**Drosophila melanogaster GM16226p (Dmel\CG10343)**

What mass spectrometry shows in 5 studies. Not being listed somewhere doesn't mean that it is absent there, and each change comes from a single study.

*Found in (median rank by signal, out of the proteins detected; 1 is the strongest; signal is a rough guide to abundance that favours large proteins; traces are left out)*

* embryo — #950 of 1600 (1 study)
* larva — #2100 of 5000 (1 study)
* prepupa — #2800 of 6900 (1 study)
* testis — #2600 of 5700 (1 study)
* S2R+ cells — #2800 of 4200 (1 study)

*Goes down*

* P. entomophila infection (16 h) vs uninfected — dissected guts of adult female Drosophila melanogaster — 1.7× (n=5)
* Fl(2)d knockdown vs lacZ control knockdown — Drosophila S2R+ cells — 1.8× (n=4)